Rattus norvegicus Insulin-2 (Ins2)

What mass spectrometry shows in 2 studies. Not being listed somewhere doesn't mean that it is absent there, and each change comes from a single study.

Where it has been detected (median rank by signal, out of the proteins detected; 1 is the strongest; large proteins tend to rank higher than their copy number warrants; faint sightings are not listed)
- INS-1E cells	rank 790 of 6300 (2 studies, 170 to 1400)

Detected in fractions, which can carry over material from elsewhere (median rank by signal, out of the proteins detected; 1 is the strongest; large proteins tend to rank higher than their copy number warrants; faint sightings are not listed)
- INS-1E cells, membranes	rank 25 of 9300 (1 study)
- INS-1E cells, nucleus	rank 210 of 9300 (1 study)

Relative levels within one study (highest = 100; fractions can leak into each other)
- fractions of INS-1E cells: membranes 100, nucleus 41, whole 31, cytoplasm 2

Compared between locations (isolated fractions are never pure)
- cytoplasm vs total lysate, in Rattus norvegicus INS-1E cells: 21× lower (n=3)
- membrane fraction vs total lysate, in Rattus norvegicus INS-1E cells: 2.6× higher (n=3)